Sus scrofa XP_020940687.1, 40S ribosomal protein S14

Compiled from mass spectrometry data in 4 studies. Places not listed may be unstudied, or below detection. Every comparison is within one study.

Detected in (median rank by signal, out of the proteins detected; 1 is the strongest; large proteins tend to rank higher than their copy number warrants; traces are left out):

  muscle satellite cells: no. 77 of 2700 (1 study)
  skeletal muscle (upper arm): no. 340 of 1600 (1 study)
  skeletal muscle (thigh): no. 380 of 1700 (1 study)
  skeletal muscle: no. 420 of 1800 (2 studies, 400 to 440)
  maxillary alveolar bone: no. 220 of 430 (1 study)
  heart: no. 480 of 1700 (1 study)
  mandibular alveolar bone: no. 260 of 400 (1 study)
  triceps brachii muscle: no. 470 of 950 (1 study)
  biceps femoris muscle: no. 520 of 910 (1 study)